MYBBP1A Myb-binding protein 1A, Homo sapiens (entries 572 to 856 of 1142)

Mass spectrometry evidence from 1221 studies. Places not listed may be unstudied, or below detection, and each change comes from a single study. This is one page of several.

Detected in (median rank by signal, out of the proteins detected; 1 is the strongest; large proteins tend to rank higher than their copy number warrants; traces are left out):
- BT40 cells — #1800 of 4600 (1 study)
- dental pulp stem cells — #1700 of 4400 (1 study)
- bone marrow mesenchymal stromal cells — #1800 of 4800 (2 studies, 1200 to 2500)
- pelvis bone marrow — #2000 of 5500 (1 study)
- iPSC-derived microglia — #2200 of 6700 (2 studies, 1400 to 3000)
- stem cell-derived cardiomyocyte aggregates — #1700 of 4000 (1 study)
- low-density neutrophils — #1500 of 3200 (1 study)
- neuroepithelial stem cells — #1500 of 3200 (1 study)
- lung tumor — #1800 of 4700 (5 studies, 940 to 4300)
- ventricular zone — #1400 of 2600 (1 study)
- exocrine pancreas parenchyma — #2100 of 5900 (1 study)
- NIH:OVCAR-3 cells — #1900 of 4900 (1 study)
- endometrium — #1700 of 4000 (1 study)
- neuroblastoma cells — #1400 of 2700 (2 studies, 620 to 2200)
- oral squamous cell carcinoma tissue — #1100 of 1700 (1 study)
- Huh7 cells (Homo sapiens with Dengue virus) — #1200 of 1800 (1 study)
- hTERT-BJ-5ta fibroblasts — #1300 of 2300 (1 study)
- ALL-SIL cells — #1600 of 3300 (1 study)
- brainstem organoids — #1500 of 3000 (1 study)
- SK-OV-3 cells — #1800 of 4400 (4 studies, 1500 to 3000)
- exocrine pancreas — #2100 of 5800 (2 studies, 1800 to 2400)
- jejunal enteroids — #2300 of 6700 (1 study)
- LX-2 cells — #2400 of 7300 (2 studies, 1000 to 3700)
- dermal fibroblasts — #2100 of 5700 (9 studies, middle half 1500 to 2500)
- blastocyst — #2100 of 5800 (1 study)
- LN-18 cells — #1300 of 2300 (1 study)
- PL45 cells — #1400 of 2500 (1 study)
- cortical organoids — #2000 of 4900 (4 studies, 1500 to 3300)
- amniotic fluid cells — #1500 of 2700 (1 study)
- skull bone marrow — #1900 of 4300 (1 study)
- OCI cells — #1500 of 2900 (1 study)
- liver metastasis — #2400 of 7000 (1 study)
- umbilical cord blood — #1400 of 2200 (1 study)
- pheochromocytoma cells — #1800 of 3600 (1 study)
- epidermis of skin equivalent — #1800 of 3700 (1 study)
- kidney tubulointerstitium — #2400 of 6800 (1 study)
- mammary xenograft tumor (Homo sapiens with Mus musculus) — #2600 of 8100 (1 study)
- thymus — #1600 of 3100 (1 study)
- SGBS preadipocytes — #1500 of 2600 (1 study)
- Huh7 cells (Homo sapiens with Zika virus) — #1300 of 1800 (1 study)
- metastatic tumor — #1400 of 2100 (1 study)
- Huh-7 Lunet cells — #1600 of 2700 (1 study)
- colon mucosa — #2000 of 4600 (2 studies, 1400 to 2600)
- transplanted colon organoids — #2100 of 4700 (1 study)
- lung — #2200 of 5300 (6 studies, 1300 to 3300)
- IMR-90 cells — #2600 of 7500 (1 study)
- 786-O cells — #1400 of 2200 (1 study)
- pancreatic duct-like organoids — #2200 of 5200 (2 studies, 1700 to 2700)
- oral squamous cell carcinoma — #2100 of 4600 (1 study)
- bile duct — #2100 of 4600 (1 study)
- monocyte-derived macrophages — #2300 of 5700 (3 studies, 1100 to 2700)
- coronary artery smooth muscle cells — #1900 of 3800 (1 study)
- LOUCY cells — #1900 of 3600 (1 study)
- liver — #2200 of 4700 (13 studies, middle half 1900 to 2500)
- SU-DIPGXIII cells — #1600 of 2600 (1 study)
- choroid plexus organoids — #2500 of 6300 (1 study)
- teratoma — #1900 of 3400 (1 study)
- adrenal gland — #2700 of 6900 (2 studies, 2600 to 2700)
- nasal epithelium ALI culture (Homo sapiens with Severe acute respiratory syndrome coronavirus 2) — #2100 of 4300 (1 study)
- gingival fibroblasts (Homo sapiens with Human alphaherpesvirus 1) — #2300 of 5200 (1 study)
- olfactory neuroepithelial cells — #1800 of 2900 (1 study)
- pancreatic islets — #2200 of 4700 (3 studies, 1000 to 2400)
- skin — #2100 of 4200 (6 studies, 1100 to 3600)
- pelvis — #2400 of 5400 (1 study)
- nasal epithelium ALI culture — #2100 of 4300 (1 study)
- KURAMOCHI cells — #2300 of 5100 (1 study)
- hematopoietic stem cells — #1900 of 3500 (1 study)
- telencephalic organoids — #2500 of 5900 (1 study)
- pluripotent stem cell-derived neurons — #2100 of 4100 (1 study)
- germinal vesicle oocytes — #2600 of 6000 (1 study)
- CD4+ CAR-T cells — #2400 of 5100 (1 study)
- cardiac fibroblasts — #1700 of 2400 (1 study)
- 3D bone model — #2000 of 3300 (1 study)
- cortical plate — #1700 of 2600 (1 study)
- cytotrophoblast progenitor cells — #1900 of 2900 (1 study)
- microglia — #2900 of 7200 (1 study)
- kidney tubules — #2400 of 5000 (1 study)
- dentate gyrus — #2400 of 4900 (1 study)
- vertebra — #2600 of 5700 (1 study)
- double-positive cells — #2700 of 5800 (1 study)
- cardiac microtissue — #2000 of 3300 (1 study)
- cardiac organoids — #2600 of 5200 (2 studies, 2500 to 2700)
- lung adenocarcinoma cells — #3000 of 7100 (2 studies, 320 to 5700)
- brain — #2600 of 5100 (3 studies, 1100 to 2800)
- neurons — #2700 of 5800 (1 study)
- LGG275 astrocytoma cells — #2600 of 5300 (1 study)
- pancreas — #2900 of 6200 (3 studies, 2000 to 3100)
- QH cells — #2200 of 3500 (1 study)
- MDA-MB-415 cells — #2300 of 4000 (1 study)
- CaOV3 cells — #2600 of 5000 (1 study)
- HCC1937 cells — #2400 of 4100 (1 study)
- aortic smooth muscle cells — #2700 of 5300 (1 study)
- intermediate monocytes — #2400 of 4100 (1 study)
- bone marrow mesenchymal progenitor cells — #2200 of 3500 (1 study)
- hepatocyte spheroids — #2200 of 3400 (2 studies, 2100 to 2300)
- chronic lymphocytic leukemia cells — #2400 of 4000 (2 studies, 2200 to 2700)
- kidney — #2800 of 5200 (2 studies, 1500 to 4000)
- skull — #2500 of 4200 (2 studies, 2200 to 2900)
- patient-derived glioblastoma cells — #2600 of 4100 (1 study)
- kidney cortex — #3300 of 6200 (1 study)
- thyroid gland — #2600 of 4000 (1 study)
- rectal cancer — #2600 of 4000 (1 study)
- cultured adipocytes — #3200 of 6000 (1 study)
- iPSC-derived macrophages — #3000 of 5300 (3 studies, 2000 to 3100)
- colon goblet cells — #3500 of 6800 (1 study)
- pancreatic stroma — #3200 of 5300 (1 study)
- urinary bladder — #2900 of 4600 (1 study)
- jejunal mucosa — #3500 of 6400 (1 study)
- iPSC-derived dopaminergic neurons — #4100 of 8800 (1 study)
- thoracic aorta — #3600 of 6800 (1 study)
- BeWo b30 cells — #2800 of 4000 (1 study)
- skin-derived mast cells — #2900 of 4100 (1 study)
- brain organoids (Homo sapiens with Oropouche virus) — #3300 of 5200 (1 study)
- prefrontal cortex — #4200 of 8500 (1 study)
- 2-cell embryo — #3700 of 6100 (1 study)
- left ventricle — #3900 of 6700 (2 studies, 3500 to 4400)
- intestinal organoid monolayers (Homo sapiens with microbial community) — #3900 of 6300 (1 study)
- white matter — #4300 of 6900 (1 study)
- cerebral cortex — #3800 of 5500 (1 study)

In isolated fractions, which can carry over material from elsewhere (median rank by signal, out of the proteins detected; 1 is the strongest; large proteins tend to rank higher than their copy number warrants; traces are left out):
- RPE1 cells, chromatin — #33 of 4600 (1 study)
- Huh7 cells, nucleus — #47 of 4200 (1 study)
- PNT2 cells, membranes — #47 of 3000 (1 study)
- HEK293 cells, chromatin — #62 of 4500 (1 study)
- pancreatic cancer cell lines, nucleus — #51 of 2800 (1 study)
- HAP1 cells, nucleus — #48 of 2400 (1 study)
- HCT116 cells, nucleoli — #34 of 970 (1 study)
- KBM-7 cells, chromatin — #68 of 3200 (1 study)
- fibroblasts, nucleus (Homo sapiens with Murine respirovirus) — #120 of 6600 (1 study)
- foreskin fibroblasts, nucleus — #100 of 4500 (1 study)
- fibroblasts, nucleus — #130 of 6600 (1 study)
- SK-BR-3 cells, membranes — #78 of 2500 (1 study)
- HEK293T cells, microsomes — #130 of 6400 (1 study)
- HEK293 cells, Sarkosyl-soluble fraction — #100 of 3300 (1 study)
- HCT116 cells, nucleus — #100 of 3100 (4 studies, 57 to 260)
- HEK293T cells, polyG inclusions — #59 of 520 (1 study)
- H1299 cells, nuclear inclusions — #150 of 3300 (1 study)
- HCT116 cells, membranes — #140 of 2400 (1 study)
- MIA PaCa-2 cells, membranes — #140 of 2300 (1 study)
- HEK293 cells, polysome fractions 11-20 — #160 of 2300 (1 study)
- HEK293T cells, FUS droplets — #160 of 2400 (1 study)
- U2OS cells, chromatin — #210 of 3600 (2 studies, 200 to 220)
- Jurkat cells, nucleus — #150 of 1900 (1 study)
- BV-173 cells, cell surface — #180 of 2500 (1 study)
- HEK293 cells, polysome fractions 9-10 — #240 of 2900 (1 study)
- RPE1 cells, DNA-protein cross-links — #210 of 2200 (1 study)
- metastatic melanoma tissue, extracellular vesicles — #340 of 6000 (1 study)
- ARH-77 cells, cell surface — #220 of 2500 (1 study)
- AMO-1 cells, cell surface — #230 of 2600 (3 studies, 140 to 390)
- BEL-1 cells, cell surface — #220 of 2300 (1 study)
- U2OS cells, microtubule-enriched residue — #240 of 2800 (1 study)
- KU812 cells, RNA-binding proteome — #170 of 1400 (1 study)
- EBV B lymphoblastoid cells, cell surface — #240 of 2700 (1 study)
- iPSC-derived cortical neurons, insoluble fraction — #280 of 3200 (1 study)
- REH cells, cell surface — #250 of 2300 (1 study)
- KOPN-8 cells, cell surface — #240 of 2100 (1 study)
- RS4;11 cells, cell surface — #280 of 2600 (1 study)
- RPMI 8226 cells, cell surface — #300 of 2900 (2 studies, 240 to 360)
- keratinocytes, integrin adhesion complexes — #220 of 1500 (1 study)
- BEAS-2B cells, nucleus — #370 of 3600 (1 study)
- SEM cells, cell surface — #300 of 2400 (1 study)
- iPSC-derived cardiac fibroblast matrix, decellularized extracellular matrix — #500 of 5700 (1 study)
- HEK293 cells, nucleoplasm — #400 of 3700 (2 studies, 300 to 510)
- naive pluripotent stem cells, chromatin — #520 of 5600 (1 study)
- MM.1S cells, cell surface — #370 of 2900 (1 study)
- REH cells, nucleus — #270 of 1400 (1 study)
- PC-3 cells, membranes — #490 of 4600 (1 study)
- SUP-B15 cells, cell surface — #360 of 2300 (1 study)
- SHEP21N cells, membranes — #450 of 3200 (1 study)
- HEK293F cells, nucleus — #570 of 5100 (1 study)
- TOM-1 cells, cell surface — #400 of 2300 (1 study)
- Huh7 cells, polysomes (Homo sapiens with Dengue virus) — #250 of 880 (1 study)
- Huh7 cells, polysomes (Homo sapiens with Poliovirus) — #270 of 990 (1 study)
- MDA-MB-231 cells, nucleus — #580 of 4600 (1 study)
- Huh7 cells, polysomes (Homo sapiens with Zika virus) — #270 of 960 (1 study)
- HEK293F cells, sucrose cushion pellet — #400 of 2000 (1 study)
- Huh7 cells, polysomes — #280 of 990 (1 study)
- SU-DHL-5 cells, chromatin — #520 of 3400 (1 study)
- virions (Zaire ebolavirus with Homo sapiens) — #520 of 3300 (1 study)
- coronary artery endothelial cells, nucleus — #340 of 1200 (1 study)
- L363 cells, cell surface — #560 of 3000 (1 study)
- trophectoderm stem cells, nanovesicles — #470 of 2100 (1 study)
- HEK293 cells, soluble fraction — #690 of 4300 (1 study)
- HEK293 cells, cytosol — #630 of 3500 (1 study)
- K562 cells, NP-40-soluble fraction — #820 of 5400 (1 study)
- U2OS cells, nucleus — #630 of 3100 (1 study)
- rhabdomyosarcoma cells, membranes — #760 of 4500 (1 study)
- A549 cells, nucleus — #450 of 1500 (1 study)
- HCT116 cells, cytoplasm — #660 of 3200 (1 study)
- kidney organoids, extracellular matrix — #700 of 3500 (1 study)
- HL-60 cells, nucleus — #510 of 1900 (1 study)
- HEK293 cells, exported nanoparticle-condensate complexes — #600 of 2500 (1 study)
- NCCIT cells, membranes — #710 of 3400 (1 study)
- MDA-MB-231 cells, mitochondria — #570 of 2100 (1 study)
- fibroblasts, organelles — #1000 of 6700 (1 study)
- IMR-90 cells, insoluble fraction — #1100 of 7300 (1 study)
- NGP cells, plasma membrane — #980 of 5500 (1 study)
- engineered vascular tissue, ECM-enriched extract (guanidine) — #1200 of 7800 (1 study)
- KM12L4a cells, culture medium — #710 of 2700 (1 study)
- LAPC-4 cells, extracellular vesicles — #1100 of 5600 (1 study)
- 16HBE14o- cells, microvesicles — #940 of 3800 (1 study)
- HEK293 cells, mitochondria — #1200 of 5700 (2 studies, 1100 to 1300)
- fibroblasts, organelles (Homo sapiens with Murine respirovirus) — #1400 of 6700 (1 study)
- lung cancer cell lines, culture medium — #1100 of 4100 (1 study)
- SK-N-AS cells, plasma membrane — #1200 of 4400 (1 study)
- glioblastoma cells, mitochondria-associated membranes — #1600 of 7500 (1 study)
- HBEC34-KT cells, culture medium — #1400 of 5000 (1 study)
- A549 cells, early endosomes (Homo sapiens with Influenza A virus) — #2000 of 7400 (1 study)
- A549 cells, late endosomes (Homo sapiens with Influenza A virus) — #2200 of 7200 (1 study)

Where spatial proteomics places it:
- nucleus — NCI-H1568 cells, NCI-H1975 cells, NCI-H2009 cells, NCI-H727 cells, U2OS cells, liver, SGBS adipocytes, SGBS preadipocytes, THP-1 cells, iNeurons, CFBE41o- cells
- nucleus, including nucleolus — HCC827 cells, MCF7 cells, NCI-H322 cells, U251 cells

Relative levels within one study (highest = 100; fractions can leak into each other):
- hCMEC/D3 cells crude membranes 100, hCMEC/D3 cells plasma membrane 68, HBMEC/ciB cells crude membranes 58, HBMEC/ciB cells plasma membrane 38
- BT-549 cells 100, HCC1954 cells 92, HCC1937 cells 85, HCC1569 cells 81, down to HCC1187 cells 48
- BT-549 cells 100, MDA-MB-231 cells 81, HCC1599 cells 74, HCC2157 cells 68, down to SUM185PE cells 53
- SQ20B cells 100, JSQ-3 cells 90, SCC61 cells 13
- induced pluripotent stem cells 100, neural progenitor cells 18, cortical neurons 16
- liver sinusoidal endothelial cells 100, hepatic stellate cells 88, hepatocytes 45, Kupffer cells 23
- RKO cells 100, induced pluripotent stem cells 77, HT-29 cells 52
- BV-173 cells cell surface 100, REH cells cell surface 87, EBV B lymphoblastoid cells cell surface 74, BEL-1 cells cell surface 72, down to TOM-1 cells cell surface 49
- U-937 cells 100, OCI-AML2 cells 94, SD-1 cells 93, UT-7 cells 92, down to NB4 cells 15
- A375 cells 100, RPMI-7951 cells 56, G-361 cells 45, SK-MEL-3 cells 45, down to SK-MEL-1 cells 23
- TANOUE cells 100, MN-60 cells 94, ALL-PO cells 93, 697 cells 80, down to BE-13 cells 38
- KYSE-270 cells 100, SU.86.86 cells 67, COR-L24 cells 18, TT cells 15
- 2102Ep cells 100, embryonic stem cells 46, foreskin fibroblasts 26
- PNT2 cells membranes 100, SK-BR-3 cells membranes 66, Caco-2 cells membranes 12
- induced pluripotent stem cells 100, iPSC-derived endothelial cells 25, HUVEC 17
- HEK293T cells 100, CAL-33 cells 80, Jurkat cells 75, SK-N-AS cells 44
- stromal vascular fraction 100, white adipose tissue 55, adipocytes 41
- HEK293T cells 100, HCT116 cells 75, RPE1 cells 55, U2OS cells 51
- HuH-1 cells 100, HuH-6 cells 63, PH5CH hepatocytes 59, HepG2 cells 58, down to SNU-182 cells 31
- NCI-H1975 cells 100, NCI-H2030 cells 77, BLM cells 70, Jurkat cells 64, down to MCF7 cells 37
- MIA PaCa-2 cells 100, PANC-1 cells 51, SW1990 cells 47, Panc 10.05 cells 46, down to AsPC-1 cells 34
- A549 cells 100, LNCaP cells 82, HepG2 cells 76, RKO cells 74, down to U2OS cells 19
- HuH-1 cells 100, PH5CM-LTb1 cells 74, PH5CH-LTm cells 67, Huh-6 cells 63, down to SNU-182 cells 30
- ES-2 cells 100, OVSAHO cells 95, IGROV1 cells 75, NIH:OVCAR-3 cells 58, down to SK-OV-3 cells 27
- fractions of neural stem cells: nucleus 100, whole 48, cytosol 45
- fractions of HEK293T cells: microsomes 100, REEP5-positive ER membrane vesicles 40, whole 30
- fractions of HEK293T cells: microsomes 100, SEC61b-positive ER membrane vesicles 29, whole 23
- fractions of MDA-MB-231 cells: small extracellular vesicles 100, blebbisomes 51, large extracellular vesicles 32, motile vesicles 29

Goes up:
- EBV infection (2 days) vs uninfected — primary B cells isolated from human peripheral blood and cultured — 1.9× (n=3)
- EBV infection (4 days) vs uninfected — primary B cells isolated from human peripheral blood and cultured — 1.9× (n=3)
- EBV infection (7 days) vs uninfected — primary B cells isolated from human peripheral blood and cultured — 1.7× (n=3)
- EBV infection (14 days) vs uninfected — primary B cells isolated from human peripheral blood and cultured — 1.4× (n=3)
- EBV infection (28 days) vs uninfected — primary B cells isolated from human peripheral blood and cultured — 1.5× (n=3)
- 96 h after BCR stimulation vs before stimulation — primary chronic lymphocytic leukemia B cells from peripheral blood of patients, cultured ex vivo — quantified only in 96 h (n=6)
- colon tumour vs non-tumour mucosa — extracellular vesicles isolated from the interstitium of human colon tissue — 2.7× (n=10)
- primary colorectal cancer tumour vs normal colon tissue — formalin-fixed paraffin-embedded tissue from colorectal cancer patients — 1.7× (n=16)
- colorectal cancer tumor vs adjacent normal tissue — colon tissue from colorectal cancer patients — 2.3× (n=45)
- colorectal adenocarcinoma vs matched benign colonic mucosa — colorectal adenocarcinoma tissue of colorectal cancer patients vs colonic mucosa of colorectal cancer patients — 3.5× (n=15)
- YME1L siRNA vs control siRNA, in wild type — mitochondria isolated from human HEK293 cells — 1.6× (n=3)
- cPDS vs untreated — human HEK293T cells — 1.5× (n=5)
- HCMV infection (72 h) vs mock, in wild-type cells — human HFF-1 foreskin fibroblasts — 1.6× (n=4)
- HCMV infection (72 h) vs mock, in ZAP knockout cells — human HFF-1 foreskin fibroblasts — 1.6× (n=4)
- poliovirus (3 h) vs mock — polysomes isolated from human Huh7 cells — 1.5× (n=3)
- iPSC 201B7 vs parental dermal fibroblasts — human induced pluripotent stem cells 201B7 vs human dermal fibroblasts HDF1388 in culture — 2.8× (n=3)
- MYC-CCNT1 modRNA vs mock transfection, 18 h — human pluripotent stem cell-derived 2D cardiomyocytes — 2.1×
- MYC-CCNT1 modRNA vs mock transfection, 48 h — human pluripotent stem cell-derived 2D cardiomyocytes — 3.3×
- passage 0 vs day 17 of differentiation — human induced pluripotent stem cells differentiated into keratinocytes in culture — 1.6× (n=5)
- chronic BRAF-inhibitor resistant vs parental, both DMSO-treated — human K029A melanoma cells — 3× (n=3)
- hepatocellular carcinoma tumor vs adjacent non-tumor tissue — liver tissue from patients with hepatocellular carcinoma — 2.5× (n=124)
- lung tumor vs normal tumor-adjacent tissue — lung tissue of non-small cell lung cancer patients — 1.6× (n=25)
- stimulation (anti-CD3/CD28, IL-12, IL-18, 18 h) vs IL-2 only — IL-2 expanded human MAIT cells isolated from blood and cultured — 1.6× (n=4)
- JPH203 vs untreated — human MIA PaCa-2 pancreatic cancer cells — 1.3× (n=3)
- 48 h after enzymatic dissociation vs undissociated monolayer — human induced pluripotent stem cell-derived retinal pigment epithelium monolayers — 1.7× (n=3)
- 2 days after wounding vs 1 day after wounding — full-thickness skin biopsies from leg wounds of healthy older adults — 1.8× (n=14)
- 7 days after wounding vs 1 day after wounding — full-thickness skin biopsies from leg wounds of healthy older adults — 1.7× (n=14)
- chronic vs acute stimulation at day 6 — in vitro stimulated primary human T cells — 1.8× (n=3)
- chronic vs acute stimulation at day 8 — in vitro stimulated primary human T cells — 2.2× (n=3)
- H2O2 (60 min) vs untreated — chromatin fraction of human U2OS cells — 1.6× (n=4)
- TBXT-inhibiting DARPin D4 vs control DARPin E3_5, both with non-targeting sgRNA — human UM-Chor1 chordoma cells expressing Cas9 — 1.7× (n=3)
- TBXT-inhibiting DARPin D4 vs control DARPin E3_5, both with IGFBP3 knockout — human UM-Chor1 chordoma cells expressing Cas9 — 1.6× (n=3)

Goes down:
- 24 h after induction vs uninduced, both DMSO vehicle — chromatin fraction of human BLaER1 cells — 2.3× (n=3)
- prototypic OROV BeAn infection vs mock — brain organoids derived from human induced pluripotent stem cells — 2.1× (n=3)
- tazemetostat vs DMSO, wild-type HIV-1 infection — human CD4+ T cells infected in vitro with wild-type HIV-1 — 1.6× (n=6)
- day 25 vs day 0 of differentiation — human cerebral organoids derived from stem cells — 1.7× (n=4)
- day 43 vs day 0 of differentiation — human cerebral organoids derived from stem cells — 2.3× (n=4)
- day 70 vs day 0 of differentiation — human cerebral organoids derived from stem cells — 2.3× (n=4)
- day 120 vs day 0 of differentiation — human cerebral organoids derived from stem cells — 2.2× (n=4)
- cortical organoids (IDMA medium) vs undifferentiated iPSCs — 10-week cortical organoids differentiated from human induced pluripotent stem cells vs human induced pluripotent stem cells (UCLiOO017-A-1 line) — 15× (n=3)
- cortical organoids (BrainPhys medium) vs undifferentiated iPSCs — 10-week cortical organoids differentiated from human induced pluripotent stem cells vs human induced pluripotent stem cells (UCLiOO017-A-1 line) — 37× (n=3)
- STM METTL3 inhibitor vs DMSO — cultured human cells — 1.3× (n=4)
- conversion into adipocyte-like cells vs non-converted fibroblasts — normal human dermal fibroblasts cultured in vitro — 2.8× (n=6)
- 14 days of differentiation (PBS) vs undifferentiated — human neural stem cells differentiated in culture for 14 days vs human neural stem cells in culture — 2.2× (n=3)
- 90 days of differentiation vs undifferentiated stem cells — human neocortex-derived neuroepithelial stem cell cultures — 2× (n=3)
- 120 days of differentiation vs undifferentiated stem cells — human neocortex-derived neuroepithelial stem cell cultures — 2.1× (n=2)
- embryoid bodies vs iPSCs — embryoid bodies differentiated from human hi12 iPSCs vs human hi12 induced pluripotent stem cells — 1.7× (n=3)